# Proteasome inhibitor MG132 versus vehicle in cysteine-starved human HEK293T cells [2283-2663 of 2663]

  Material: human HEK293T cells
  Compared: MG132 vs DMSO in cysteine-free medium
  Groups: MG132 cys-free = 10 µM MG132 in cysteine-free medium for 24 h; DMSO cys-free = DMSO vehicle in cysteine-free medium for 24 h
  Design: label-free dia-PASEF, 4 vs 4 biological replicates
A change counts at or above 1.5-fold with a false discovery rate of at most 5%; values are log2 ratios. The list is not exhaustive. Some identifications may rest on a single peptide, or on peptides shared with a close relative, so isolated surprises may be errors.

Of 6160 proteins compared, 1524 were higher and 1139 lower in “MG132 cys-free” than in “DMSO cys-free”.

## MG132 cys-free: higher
  Uridine 5'-monophosphate synthase (UMPS)	+0.8, 4/4 agree
  Chronophin (PDXP)	+0.8, 4/4 agree
  Retinal dehydrogenase 2 (ALDH1A2)	+0.8, 4/4 agree
  Peroxisomal multifunctional enzyme type 2 (HSD17B4)	+0.8, 4/4 agree
  Replication termination factor 2 (RTF2)	+0.8, 4/4 agree
  E3 ubiquitin-protein ligase RNF168 (RNF168)	+0.8, 4/4 agree
  Protrudin (ZFYVE27)	+0.8, 4/4 agree
  Large ribosomal subunit protein uL11 (RPL12)	+0.8, 4/4 agree
  Tryptophan--tRNA ligase, cytoplasmic (WARS1)	+0.8, 4/4 agree
  Prolyl 4-hydroxylase subunit alpha-2 (P4HA2)	+0.8, 4/4 agree
  Malectin (MLEC)	+0.8, 4/4 agree
  Keratin, type I cytoskeletal 18 (KRT18)	+0.8, 4/4 agree
  Heat shock factor protein 2 (HSF2)	+0.8, 4/4 agree
  Testis-specific Y-encoded-like protein 1 (TSPYL1)	+0.8, 4/4 agree
  Receptor expression-enhancing protein 5 (REEP5)	+0.8, 4/4 agree
  Zinc finger protein 142 (ZNF142)	+0.8, 4/4 agree
  U5 small nuclear ribonucleoprotein 40 kDa protein (SNRNP40)	+0.8, 4/4 agree
  Histone RNA hairpin-binding protein (SLBP)	+0.8, 4/4 agree
  Exocyst complex component 5 (EXOC5)	+0.8, 4/4 agree
  Adenylate kinase isoenzyme 6 (AK6)	+0.8, 4/4 agree
  Delta-1-pyrroline-5-carboxylate synthase (ALDH18A1)	+0.8, 4/4 agree
  Cleavage and polyadenylation specificity factor subunit 3 (CPSF3)	+0.8, 4/4 agree
  Protein FAM83G (FAM83G)	+0.8, 4/4 agree
  DNA repair and recombination protein RAD54B (RAD54B)	+0.8, 4/4 agree
  Eukaryotic translation initiation factor 2D (EIF2D)	+0.8, 4/4 agree
  Anillin (ANLN)	+0.8, 4/4 agree
  Large ribosomal subunit protein bL17m (MRPL17)	+0.8, 4/4 agree
  Probable cytosolic iron-sulfur protein assembly protein CIAO1 (CIAO1)	+0.8, 4/4 agree
  Cold shock domain-containing protein E1 (CSDE1)	+0.8, 4/4 agree
  Destrin (DSTN)	+0.8, 4/4 agree
  Transcription factor JunB (JUNB)	+0.8, 4/4 agree
  Integrator complex assembly factor WDR73 (WDR73)	+0.8, 4/4 agree
  Actin, alpha skeletal muscle (ACTA1)	+0.8, 4/4 agree
  Proteasomal ATPase-associated factor 1 (PAAF1)	+0.8, 4/4 agree
  Transmembrane 9 superfamily member 3 (TM9SF3)	+0.8, 4/4 agree
  Tumor necrosis factor receptor superfamily member 10B (TNFRSF10B)	+0.8, 4/4 agree
  Putative heat shock protein HSP 90-alpha A4 (HSP90AA4P)	+0.8, 4/4 agree
  T-complex protein 1 subunit zeta (CCT6A)	+0.8, 4/4 agree
  Copine-3 (CPNE3)	+0.8, 4/4 agree
  Tubulin alpha-1C chain (TUBA1C)	+0.8, 4/4 agree
  Tyrosine-protein phosphatase non-receptor type 1 (PTPN1)	+0.8, 4/4 agree
  Puromycin-sensitive aminopeptidase (NPEPPS)	+0.8, 4/4 agree
  Rac GTPase-activating protein 1 (RACGAP1)	+0.8, 4/4 agree
  Glycogen phosphorylase, brain form (PYGB)	+0.8, 4/4 agree
  DNA replication licensing factor MCM4 (MCM4)	+0.8, 4/4 agree
  Ragulator complex protein LAMTOR1 (LAMTOR1)	+0.8, 4/4 agree
  Small ribosomal subunit protein uS12 (RPS23)	+0.8, 4/4 agree
  Esterase OVCA2 (OVCA2)	+0.8, 4/4 agree
  Translocon-associated protein subunit gamma (SSR3)	+0.8, 4/4 agree
  RNA 3'-terminal phosphate cyclase (RTCA)	+0.8, 4/4 agree
  Geranylgeranyl transferase type-2 subunit beta (RABGGTB)	+0.8, 4/4 agree
  GMP reductase 2 (GMPR2)	+0.8, 4/4 agree
  Cartilage-associated protein (CRTAP)	+0.8, 4/4 agree
  Copper homeostasis protein cutC homolog (CUTC)	+0.8, 4/4 agree
  AP-2 complex subunit alpha-2 (AP2A2)	+0.8, 4/4 agree
  Cysteine protease ATG4B (ATG4B)	+0.8, 4/4 agree
  U6 snRNA-associated Sm-like protein LSm2 (LSM2)	+0.8, 4/4 agree
  26S proteasome regulatory subunit 7 (PSMC2)	+0.8, 4/4 agree
  WD repeat-containing protein 26 (WDR26)	+0.8, 4/4 agree
  CD59 glycoprotein (CD59)	+0.8, 4/4 agree
  Inositol monophosphatase 1 (IMPA1)	+0.8, 4/4 agree
  Tastin (TROAP)	+0.8, 4/4 agree
  Phospholipid-transporting ATPase IG (ATP11C)	+0.8, 4/4 agree
  Mitogen-activated protein kinase 14 (MAPK14)	+0.8, 4/4 agree
  Peptidyl-prolyl cis-trans isomerase FKBP4 (FKBP4)	+0.8, 4/4 agree
  Origin recognition complex subunit 4 (ORC4)	+0.8, 4/4 agree
  Large ribosomal subunit protein uL13 (RPL13A)	+0.7, 4/4 agree
  Zinc finger protein 511 (ZNF511)	+0.7, 4/4 agree
  CDGSH iron-sulfur domain-containing protein 2 (CISD2)	+0.7, 4/4 agree
  Probable ATP-dependent RNA helicase DDX5 (DDX5)	+0.7, 4/4 agree
  Calpain-2 catalytic subunit (CAPN2)	+0.7, 4/4 agree
  Integrator complex subunit 11 (INTS11)	+0.7, 4/4 agree
  Transmembrane and ubiquitin-like domain-containing protein 1 (TMUB1)	+0.7, 4/4 agree
  Protein FAM177A1 (FAM177A1)	+0.7, 4/4 agree
  Eukaryotic translation initiation factor 4E type 2 (EIF4E2)	+0.7, 4/4 agree
  Myeloid leukemia factor 2 (MLF2)	+0.7, 4/4 agree
  26S proteasome non-ATPase regulatory subunit 1 (PSMD1)	+0.7, 4/4 agree
  Protein chibby homolog 1 (CBY1)	+0.7, 4/4 agree
  Partitioning defective 6 homolog beta (PARD6B)	+0.7, 4/4 agree
  Extended synaptotagmin-1 (ESYT1)	+0.7, 4/4 agree
  Large ribosomal subunit protein uL30 (RPL7)	+0.7, 4/4 agree
  Centromere protein K (CENPK)	+0.7, 4/4 agree
  DnaJ homolog subfamily B member 2 (DNAJB2)	+0.7, 4/4 agree
  Cytochrome b5 type B (CYB5B)	+0.7, 4/4 agree
  Trafficking protein particle complex subunit 1 (TRAPPC1)	+0.7, 4/4 agree
  Keratinocyte-associated transmembrane protein 2 (KCT2)	+0.7, 4/4 agree
  RNA transcription, translation and transport factor protein (RTRAF)	+0.7, 4/4 agree
  Large ribosomal subunit protein uL1 (RPL10A)	+0.7, 4/4 agree
  Cytosolic purine 5'-nucleotidase (NT5C2)	+0.7, 4/4 agree
  Guanine nucleotide-binding protein G(I)/G(S)/G(O) subunit gamma-5 (GNG5)	+0.7, 4/4 agree
  Transcription factor E3 (TFE3)	+0.7, 4/4 agree
  Neurolysin, mitochondrial (NLN)	+0.7, 4/4 agree
  Probable ATP-dependent RNA helicase DDX6 (DDX6)	+0.7, 4/4 agree
  Large ribosomal subunit protein eL32 (RPL32)	+0.7, 4/4 agree
  Alcohol dehydrogenase class-3 (ADH5)	+0.7, 4/4 agree
  E3 ubiquitin-protein ligase TRIM4 (TRIM4)	+0.7, 4/4 agree
  Eukaryotic translation initiation factor 3 subunit H (EIF3H)	+0.7, 4/4 agree
  6-phosphogluconolactonase (PGLS)	+0.7, 4/4 agree
  Phosphoserine aminotransferase (PSAT1)	+0.7, 4/4 agree
  Filamin-C (FLNC)	+0.7, 4/4 agree
  AP-3 complex subunit beta-1 (AP3B1)	+0.7, 4/4 agree
  Coronin-7 (CORO7)	+0.7, 4/4 agree
  THO complex subunit 3 (THOC3)	+0.7, 4/4 agree
  Serine/threonine-protein phosphatase 2A 55 kDa regulatory subunit B alpha isoform (PPP2R2A)	+0.7, 4/4 agree
  Phospholipase A-2-activating protein (PLAA)	+0.7, 4/4 agree
  CDGSH iron-sulfur domain-containing protein 1 (CISD1)	+0.7, 4/4 agree
  Cytosolic Fe-S cluster assembly factor NUBP2 (NUBP2)	+0.7, 4/4 agree
  Unconventional myosin-Id (MYO1D)	+0.7, 4/4 agree
  Cell division cycle-associated protein 3 (CDCA3)	+0.7, 4/4 agree
  Isopentenyl-diphosphate Delta-isomerase 1 (IDI1)	+0.7, 4/4 agree
  Aspartate aminotransferase, cytoplasmic (GOT1)	+0.7, 4/4 agree
  Casein kinase I isoform delta (CSNK1D)	+0.7, 4/4 agree
  Small ribosomal subunit protein uS9 (RPS16)	+0.7, 4/4 agree
  Adrenocortical dysplasia protein homolog (ACD)	+0.7, 4/4 agree
  Transducin beta-like protein 3 (TBL3)	+0.7, 4/4 agree
  Cytosolic non-specific dipeptidase (CNDP2)	+0.7, 4/4 agree
  AP-2 complex subunit beta (AP2B1)	+0.7, 4/4 agree
  Transcription factor Maf (MAF)	+0.7, 4/4 agree
  CUE domain-containing protein 2 (CUEDC2)	+0.7, 4/4 agree
  Small ribosomal subunit protein uS5 (RPS2)	+0.7, 4/4 agree
  Thioredoxin domain-containing protein 9 (TXNDC9)	+0.7, 4/4 agree
  Rho GTPase-activating protein 11A (ARHGAP11A)	+0.7, 4/4 agree
  Forkhead box protein O3B (FOXO3B)	+0.7, 4/4 agree
  Protein transport protein Sec23B (SEC23B)	+0.7, 4/4 agree
  Dihydropteridine reductase (QDPR)	+0.7, 4/4 agree
  Inositol hexakisphosphate kinase 1 (IP6K1)	+0.7, 4/4 agree
  Adenylate kinase 4, mitochondrial (AK4)	+0.7, 4/4 agree
  Eukaryotic translation initiation factor 4E (EIF4E)	+0.7, 4/4 agree
  Small ribosomal subunit protein eS8 (RPS8)	+0.7, 4/4 agree
  Zinc finger protein 581 (ZNF581)	+0.7, 4/4 agree
  WD repeat-containing protein 74 (WDR74)	+0.7, 4/4 agree
  POLG alternative reading frame (POLGARF)	+0.7, 4/4 agree
  DNA/RNA-binding protein KIN17 (KIN)	+0.7, 4/4 agree
  Regulator of microtubule dynamics protein 3 (RMDN3)	+0.7, 4/4 agree
  Geranylgeranyl transferase type-2 subunit alpha (RABGGTA)	+0.7, 4/4 agree
  Nuclear pore complex protein Nup88 (NUP88)	+0.7, 4/4 agree
  Pre-mRNA-processing factor 19 (PRPF19)	+0.7, 4/4 agree
  Signal recognition particle subunit SRP54 (SRP54)	+0.7, 4/4 agree
  DNA-directed RNA polymerase II subunit RPB3 (POLR2C)	+0.7, 4/4 agree
  Proliferating cell nuclear antigen (PCNA)	+0.7, 4/4 agree
  Rab3 GTPase-activating protein non-catalytic subunit (RAB3GAP2)	+0.7, 4/4 agree
  NHL repeat-containing protein 2 (NHLRC2)	+0.7, 4/4 agree
  mRNA export factor RAE1 (RAE1)	+0.7, 4/4 agree
  mRNA decay activator protein ZFP36L2 (ZFP36L2)	+0.7, 4/4 agree
  3-hydroxyacyl-CoA dehydrogenase type-2 (HSD17B10)	+0.7, 4/4 agree
  Cilia- and flagella-associated protein 20 (CFAP20)	+0.7, 4/4 agree
  Importin-4 (IPO4)	+0.7, 4/4 agree
  snRNA-activating protein complex subunit 2 (SNAPC2)	+0.7, 4/4 agree
  Nuclear receptor-binding protein (NRBP1)	+0.7, 4/4 agree
  5'-AMP-activated protein kinase catalytic subunit alpha-1 (PRKAA1)	+0.7, 4/4 agree
  DDB1- and CUL4-associated factor 8 (DCAF8)	+0.7, 4/4 agree
  Zinc finger protein-like 1 (ZFPL1)	+0.7, 4/4 agree
  Synaptogyrin-2 (SYNGR2)	+0.7, 4/4 agree
  ATP synthase F(0) complex subunit k, mitochondrial (ATP5MK)	+0.7, 4/4 agree
  3'(2'),5'-bisphosphate nucleotidase 1 (BPNT1)	+0.7, 4/4 agree
  GTPase Era, mitochondrial (ERAL1)	+0.7, 4/4 agree
  Staphylococcal nuclease domain-containing protein 1 (SND1)	+0.7, 4/4 agree
  Peroxisome proliferator-activated receptor gamma coactivator 1-beta (PPARGC1B)	+0.7, 4/4 agree
  Rabankyrin-5 (ANKFY1)	+0.7, 4/4 agree
  Aurora kinase A- and ninein-interacting protein (AUNIP)	+0.7, 4/4 agree
  ATP-dependent DNA helicase Q1 (RECQL)	+0.7, 4/4 agree
  14-3-3 protein zeta/delta (YWHAZ)	+0.7, 4/4 agree
  Serine/threonine-protein phosphatase 2A 65 kDa regulatory subunit A beta isoform (PPP2R1B)	+0.7, 4/4 agree
  26S proteasome regulatory subunit 4 (PSMC1)	+0.7, 4/4 agree
  CUGBP Elav-like family member 1 (CELF1)	+0.7, 4/4 agree
  PDZ domain-containing protein 11 (PDZD11)	+0.7, 4/4 agree
  TIP41-like protein (TIPRL)	+0.7, 4/4 agree
  Protein Spindly (SPDL1)	+0.7, 4/4 agree
  4-trimethylaminobutyraldehyde dehydrogenase (ALDH9A1)	+0.7, 4/4 agree
  Large ribosomal subunit protein eL28 (RPL28)	+0.7, 4/4 agree
  tRNA (guanine(6)-N(2))-methyltransferase THUMP3 (THUMPD3)	+0.7, 4/4 agree
  CCR4-NOT transcription complex subunit 9 (CNOT9)	+0.7, 4/4 agree
  WD repeat-containing protein 41 (WDR41)	+0.7, 4/4 agree
  55 kDa erythrocyte membrane protein (MPP1)	+0.7, 4/4 agree
  UDP-glucose 6-dehydrogenase (UGDH)	+0.7, 4/4 agree
  E3 ubiquitin-protein ligase RLIM (RLIM)	+0.7, 4/4 agree
  Cleavage stimulation factor subunit 3 (CSTF3)	+0.7, 4/4 agree
  Isoleucine--tRNA ligase, cytoplasmic (IARS1)	+0.7, 4/4 agree
  Protein YIPF5 (YIPF5)	+0.7, 4/4 agree
  Proline-serine-threonine phosphatase-interacting protein 2 (PSTPIP2)	+0.7, 4/4 agree
  Cell division cycle 7-related protein kinase (CDC7)	+0.7, 4/4 agree
  Insulin-degrading enzyme (IDE)	+0.7, 4/4 agree
  AN1-type zinc finger protein 3 (ZFAND3)	+0.7, 4/4 agree
  Carbonic anhydrase 2 (CA2)	+0.7, 4/4 agree
  Cyclin-A2 (CCNA2)	+0.7, 4/4 agree
  Sterol O-acyltransferase 1 (SOAT1)	+0.7, 4/4 agree
  Small ribosomal subunit protein eS26 (RPS26)	+0.7, 4/4 agree
  tRNA (adenine(58)-N(1))-methyltransferase non-catalytic subunit TRM6 (TRMT6)	+0.7, 4/4 agree
  S-adenosylmethionine synthase isoform type-2 (MAT2A)	+0.7, 4/4 agree
  Exosome RNA helicase MTR4 (MTREX)	+0.7, 4/4 agree
  Protein SAAL1 (SAAL1)	+0.7, 4/4 agree
  Protein pelota homolog (PELO)	+0.7, 4/4 agree
  VWFA and cache domain-containing protein 1 (CACHD1)	+0.7, 3/3 agree
  Dual specificity mitogen-activated protein kinase kinase 2 (MAP2K2)	+0.7, 4/4 agree
  Type 1 phosphatidylinositol 4,5-bisphosphate 4-phosphatase (PIP4P1)	+0.7, 4/4 agree
  26S proteasome regulatory subunit 6B (PSMC4)	+0.7, 4/4 agree
  E3 ubiquitin-protein ligase UBR2 (UBR2)	+0.7, 4/4 agree
  Splicing regulator SDE2 (SDE2)	+0.7, 4/4 agree
  Fas apoptotic inhibitory molecule 1 (FAIM)	+0.7, 4/4 agree
  EARP and GARP complex-interacting protein 1 (EIPR1)	+0.7, 4/4 agree
  Condensin complex subunit 3 (NCAPG)	+0.7, 4/4 agree
  Leucine--tRNA ligase, cytoplasmic (LARS1)	+0.7, 4/4 agree
  Twinfilin-2 (TWF2)	+0.7, 4/4 agree
  14-3-3 protein epsilon (YWHAE)	+0.7, 4/4 agree
  Transmembrane protein 106B (TMEM106B)	+0.7, 4/4 agree
  FAS-associated factor 2 (FAF2)	+0.7, 4/4 agree
  Pre-mRNA-processing factor 39 (PRPF39)	+0.7, 4/4 agree
  Pre-rRNA-processing protein TSR1 homolog (TSR1)	+0.7, 4/4 agree
  Treslin (TICRR)	+0.7, 4/4 agree
  Coiled-coil domain-containing protein 184 (CCDC184)	+0.7, 4/4 agree
  Sorting nexin-11 (SNX11)	+0.7, 4/4 agree
  U3 small nucleolar RNA-associated protein 15 homolog (UTP15)	+0.7, 4/4 agree
  Tripartite motif-containing protein 26 (TRIM26)	+0.7, 4/4 agree
  Ribose-5-phosphate isomerase (RPIA)	+0.7, 4/4 agree
  Ornithine aminotransferase, mitochondrial (OAT)	+0.7, 4/4 agree
  E3 ubiquitin-protein ligase RNF138 (RNF138)	+0.7, 4/4 agree
  Putative RNA polymerase II subunit B1 CTD phosphatase RPAP2 (RPAP2)	+0.7, 4/4 agree
  Exocyst complex component 7 (EXOC7)	+0.7, 4/4 agree
  Breast cancer metastasis-suppressor 1 (BRMS1)	+0.7, 4/4 agree
  Hypoxia-inducible factor 1-alpha inhibitor (HIF1AN)	+0.7, 4/4 agree
  INO80 complex subunit E (INO80E)	+0.7, 4/4 agree
  Ubiquitin thioesterase OTUB1 (OTUB1)	+0.7, 4/4 agree
  Protein arginine N-methyltransferase 3 (PRMT3)	+0.7, 4/4 agree
  Centromere protein T (CENPT)	+0.7, 4/4 agree
  Cyclin-dependent kinase 2-interacting protein (CINP)	+0.7, 4/4 agree
  Shugoshin 2 (SGO2)	+0.7, 4/4 agree
  L-lactate dehydrogenase B chain (LDHB)	+0.7, 4/4 agree
  Isocitrate dehydrogenase [NADP] cytoplasmic (IDH1)	+0.7, 4/4 agree
  Vesicle transport protein USE1 (USE1)	+0.7, 4/4 agree
  Probable ATP-dependent RNA helicase DHX34 (DHX34)	+0.7, 4/4 agree
  Alpha- and gamma-adaptin-binding protein p34 (AAGAB)	+0.7, 4/4 agree
  Nuclear prelamin A recognition factor (NARF)	+0.7, 4/4 agree
  Aldo-keto reductase family 1 member A1 (AKR1A1)	+0.7, 4/4 agree
  Actin-related protein 2/3 complex subunit 5 (ARPC5)	+0.7, 4/4 agree
  Glycogen synthase kinase-3 alpha (GSK3A)	+0.7, 4/4 agree
  Long-chain-fatty-acid--CoA ligase 4 (ACSL4)	+0.7, 4/4 agree
  Ubiquitin-conjugating enzyme E2 Q1 (UBE2Q1)	+0.7, 4/4 agree
  Eukaryotic translation initiation factor 5 (EIF5)	+0.7, 4/4 agree
  Mitotic-spindle organizing protein 1 (MZT1)	+0.7, 4/4 agree
  Alternative protein MKKS (MKKS)	+0.7, 4/4 agree
  DNA-dependent protein kinase catalytic subunit (PRKDC)	+0.7, 4/4 agree
  CCR4-NOT transcription complex subunit 10 (CNOT10)	+0.6, 4/4 agree
  Rab GDP dissociation inhibitor alpha (GDI1)	+0.6, 4/4 agree
  Centromere-associated protein E (CENPE)	+0.6, 4/4 agree
  Ragulator complex protein LAMTOR3 (LAMTOR3)	+0.6, 4/4 agree
  Transmembrane emp24 domain-containing protein 10 (TMED10)	+0.6, 4/4 agree
  Prenylcysteine oxidase 1 (PCYOX1)	+0.6, 4/4 agree
  Diphosphoinositol polyphosphate phosphohydrolase 3-beta (NUDT11)	+0.6, 4/4 agree
  Protein HGH1 homolog (HGH1)	+0.6, 4/4 agree
  Transcriptional repressor RHIT (ZNF205)	+0.6, 4/4 agree
  Glutathione S-transferase P (GSTP1)	+0.6, 4/4 agree
  Tubulin--tyrosine ligase-like protein 12 (TTLL12)	+0.6, 4/4 agree
  Transmembrane protein 115 (TMEM115)	+0.6, 4/4 agree
  Flap endonuclease 1 (FEN1)	+0.6, 4/4 agree
  Transcription initiation factor TFIID subunit 7 (TAF7)	+0.6, 4/4 agree
  Annexin A1 (ANXA1)	+0.6, 4/4 agree
  Small ribosomal subunit protein eS6 (RPS6)	+0.6, 4/4 agree
  Angio-associated migratory cell protein (AAMP)	+0.6, 4/4 agree
  Threonine--tRNA ligase 1, cytoplasmic (TARS1)	+0.6, 4/4 agree
  INO80 complex subunit B (INO80B)	+0.6, 4/4 agree
  Enoyl-CoA delta isomerase 1, mitochondrial (ECI1)	+0.6, 4/4 agree
  Zinc finger and BTB domain-containing protein 40 (ZBTB40)	+0.6, 4/4 agree
  Deoxycytidine kinase (DCK)	+0.6, 4/4 agree
  Ribonuclease P protein subunit p29 (POP4)	+0.6, 4/4 agree
  Enolase-phosphatase E1 (ENOPH1)	+0.6, 4/4 agree
  N-alpha-acetyltransferase 25, NatB auxiliary subunit (NAA25)	+0.6, 4/4 agree
  Proline/serine-rich coiled-coil protein 1 (PSRC1)	+0.6, 4/4 agree
  Nucleoside diphosphate kinase 3 (NME3)	+0.6, 4/4 agree
  Notchless protein homolog 1 (NLE1)	+0.6, 4/4 agree
  1,4-alpha-glucan-branching enzyme (GBE1)	+0.6, 4/4 agree
  Integral membrane protein DGCR2/IDD (DGCR2)	+0.6, 4/4 agree
  Ubiquitin-conjugating enzyme E2 D1 (UBE2D1/UBE2D4)	+0.6, 4/4 agree
  Uncharacterized protein CXorf38 (CXorf38)	+0.6, 4/4 agree
  Alpha-2-macroglobulin receptor-associated protein (LRPAP1)	+0.6, 4/4 agree
  ADP-ribosylation factor-like protein 8B (ARL8B)	+0.6, 4/4 agree
  Ubiquitin-conjugating enzyme E2 E1 (UBE2E1)	+0.6, 3/3 agree
  Trifunctional enzyme subunit beta, mitochondrial (HADHB)	+0.6, 4/4 agree
  Ubiquitin-conjugating enzyme E2 A (UBE2A)	+0.6, 4/4 agree
  ATP-dependent Clp protease proteolytic subunit, mitochondrial (CLPP)	+0.6, 4/4 agree
  Peroxiredoxin-like 2A (PRXL2A)	+0.6, 4/4 agree
  Coiled-coil domain-containing protein 28B (CCDC28B)	+0.6, 4/4 agree
  C-1-tetrahydrofolate synthase, cytoplasmic (MTHFD1)	+0.6, 4/4 agree
  Activating signal cointegrator 1 complex subunit 1 (ASCC1)	+0.6, 4/4 agree
  Exocyst complex component 3 (EXOC3)	+0.6, 4/4 agree
  COP9 signalosome complex subunit 7b (COPS7B)	+0.6, 4/4 agree
  Mesoderm induction early response protein 3 (MIER3)	+0.6, 4/4 agree
  tRNA (guanine-N(7)-)-methyltransferase non-catalytic subunit WDR4 (WDR4)	+0.6, 4/4 agree
  Protein yippee-like 5 (YPEL5)	+0.6, 4/4 agree
  Annexin A6 (ANXA6)	+0.6, 4/4 agree
  Golgi SNAP receptor complex member 1 (GOSR1)	+0.6, 4/4 agree
  Cytochrome b5 (CYB5A)	+0.6, 4/4 agree
  Nardilysin (NRDC)	+0.6, 4/4 agree
  MYG1 exonuclease (MYG1)	+0.6, 4/4 agree
  Bifunctional 3'-phosphoadenosine 5'-phosphosulfate synthase 1 (PAPSS1)	+0.6, 4/4 agree
  Proteasome subunit beta type-3 (PSMB3)	+0.6, 4/4 agree
  Semaphorin-6A (SEMA6A)	+0.6, 4/4 agree
  Zinc finger protein SNAI2 (SNAI2)	+0.6, 4/4 agree
  WD repeat domain-containing protein 83 (WDR83)	+0.6, 4/4 agree
  BRCA1-associated protein (BRAP)	+0.6, 4/4 agree
  Omega-amidase NIT2 (NIT2)	+0.6, 4/4 agree
  Pseudouridylate synthase 1 homolog (PUS1)	+0.6, 4/4 agree
  Protein unc-119 homolog A (UNC119)	+0.6, 4/4 agree
  Leucine-rich repeat and WD repeat-containing protein 1 (LRWD1)	+0.6, 4/4 agree
  Ubiquitin-conjugating enzyme E2 N (UBE2N)	+0.6, 4/4 agree
  NADH dehydrogenase [ubiquinone] iron-sulfur protein 3, mitochondrial (NDUFS3)	+0.6, 4/4 agree
  Dynein regulatory complex protein 8 (EFCAB2)	+0.6, 4/4 agree
  Casein kinase I isoform epsilon (CSNK1E)	+0.6, 4/4 agree
  Xaa-Pro aminopeptidase 1 (XPNPEP1)	+0.6, 4/4 agree
  DNA polymerase delta subunit 2 (POLD2)	+0.6, 4/4 agree
  Abnormal spindle-like microcephaly-associated protein (ASPM)	+0.6, 4/4 agree
  Neuroguidin (NGDN)	+0.6, 4/4 agree
  Ubiquitin-like modifier-activating enzyme 5 (UBA5)	+0.6, 4/4 agree
  Importin subunit alpha-7 (KPNA6)	+0.6, 4/4 agree
  GDP-mannose 4,6 dehydratase (GMDS)	+0.6, 4/4 agree
  Guanine nucleotide exchange protein SMCR8 (SMCR8)	+0.6, 4/4 agree
  C-terminal-binding protein 2 (CTBP2)	+0.6, 4/4 agree
  TAR DNA-binding protein 43 (TARDBP)	+0.6, 4/4 agree
  Palmitoyl-protein thioesterase ABHD10, mitochondrial (ABHD10)	+0.6, 4/4 agree
  Ribonucleoside-diphosphate reductase subunit M2 B (RRM2B)	+0.6, 4/4 agree
  Tubulin alpha-1A chain (TUBA1A)	+0.6, 4/4 agree
  Serine/threonine-protein phosphatase 2A catalytic subunit alpha isoform (PPP2CA)	+0.6, 4/4 agree
  THO complex subunit 5 (THOC5)	+0.6, 4/4 agree
  BRO1 domain-containing protein BROX (BROX)	+0.6, 4/4 agree
  E3 ubiquitin-protein ligase Itchy homolog (ITCH)	+0.6, 4/4 agree
  Chloride intracellular channel protein 1 (CLIC1)	+0.6, 4/4 agree
  Tyrosine-protein kinase BAZ1B (BAZ1B)	+0.6, 4/4 agree
  Glutathione-specific gamma-glutamylcyclotransferase 2 (CHAC2)	+0.6, 4/4 agree
  NADH dehydrogenase [ubiquinone] 1 beta subcomplex subunit 10 (NDUFB10)	+0.6, 4/4 agree
  Claspin (CLSPN)	+0.6, 4/4 agree
  5-azacytidine-induced protein 2 (AZI2)	+0.6, 4/4 agree
  Protein disulfide-isomerase A6 (PDIA6)	+0.6, 4/4 agree
  Peptidyl-prolyl cis-trans isomerase G (PPIG)	+0.6, 4/4 agree
  Actin-related protein 2/3 complex subunit 5-like protein (ARPC5L)	+0.6, 4/4 agree
  Protein FAM53C (FAM53C)	+0.6, 4/4 agree
  COP9 signalosome complex subunit 4 (COPS4)	+0.6, 4/4 agree
  Kinesin-like protein KIF20B (KIF20B)	+0.6, 4/4 agree
  Inosine-5'-monophosphate dehydrogenase 1 (IMPDH1)	+0.6, 4/4 agree
  Ubiquitin-like protein 7 (UBL7)	+0.6, 4/4 agree
  Cullin-3 (CUL3)	+0.6, 4/4 agree
  TATA-binding protein-associated factor 172 (BTAF1)	+0.6, 4/4 agree
  Microfibril-associated glycoprotein 3 (MFAP3)	+0.6, 4/4 agree
  Importin subunit beta-1 (KPNB1)	+0.6, 4/4 agree
  Flavin reductase (NADPH) (BLVRB)	+0.6, 4/4 agree
  Zinc finger protein 444 (ZNF444)	+0.6, 4/4 agree
  Replication factor C subunit 2 (RFC2)	+0.6, 4/4 agree
  Integrator complex subunit 4 (INTS4)	+0.6, 4/4 agree
  DnaJ homolog subfamily B member 11 (DNAJB11)	+0.6, 4/4 agree
  Atrophin-1 (ATN1)	+0.6, 4/4 agree
  Protein CBFA2T2 (CBFA2T2)	+0.6, 4/4 agree
  Rab3 GTPase-activating protein catalytic subunit (RAB3GAP1)	+0.6, 4/4 agree

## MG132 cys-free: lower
  Eukaryotic translation initiation factor 4B (EIF4B)	-0.6, 4/4 agree
  Nebulette (NEBL)	-0.6, 4/4 agree
  Chromobox protein homolog 8 (CBX8)	-0.6, 4/4 agree
  PHD and RING finger domain-containing protein 1 (PHRF1)	-0.6, 4/4 agree
  Ubiquitin carboxyl-terminal hydrolase 25 (USP25)	-0.6, 4/4 agree
  Golgin subfamily A member 2 (GOLGA2)	-0.6, 4/4 agree
  CLK4-associating serine/arginine rich protein (CLASRP)	-0.6, 4/4 agree
  Insulin-like growth factor 1 receptor (IGF1R)	-0.6, 4/4 agree
  Gem-associated protein 8 (GEMIN8)	-0.6, 4/4 agree
  Cyclin-dependent kinase 12 (CDK12)	-0.6, 4/4 agree
  Biogenesis of lysosome-related organelles complex 1 subunit 3 (BLOC1S3)	-0.6, 4/4 agree
  Ashwin (C2orf49)	-0.6, 4/4 agree
  Spindlin interactor and repressor of chromatin-binding protein (SPINDOC)	-0.6, 4/4 agree
  Zinc finger protein 691 (ZNF691)	-0.6, 4/4 agree
  CAP-Gly domain-containing linker protein 1 (CLIP1)	-0.6, 4/4 agree
  C-Jun-amino-terminal kinase-interacting protein 4 (SPAG9)	-0.6, 4/4 agree
  E3 ubiquitin-protein ligase KCMF1 (KCMF1)	-0.6, 4/4 agree
  RNA-binding protein 4B (RBM4B)	-0.6, 4/4 agree
  TBC1 domain family member 12 (TBC1D12)	-0.6, 4/4 agree
  Retinoic acid receptor RXR-beta (RXRB)	-0.6, 4/4 agree
  Cyclin-G-associated kinase (GAK)	-0.6, 4/4 agree
  Clathrin light chain B (CLTB)	-0.6, 4/4 agree
  Protein CUSTOS (CUSTOS)	-0.6, 4/4 agree
  Cytochrome c oxidase subunit 6B1 (COX6B1)	-0.6, 4/4 agree
  BLOC-1-related complex subunit 7 (BORCS7)	-0.6, 4/4 agree
  Eukaryotic translation initiation factor 5A-1 (EIF5A)	-0.6, 4/4 agree
  T-complex protein 11-like protein 1 (TCP11L1)	-0.6, 4/4 agree
  Ataxin-2 (ATXN2)	-0.6, 4/4 agree
  Transcription elongation factor A protein-like 1 (TCEAL1)	-0.6, 4/4 agree
  Serine/threonine-protein phosphatase 2A 56 kDa regulatory subunit delta isoform (PPP2R5D)	-0.6, 4/4 agree
  Histone acetyltransferase KAT8 (KAT8)	-0.6, 4/4 agree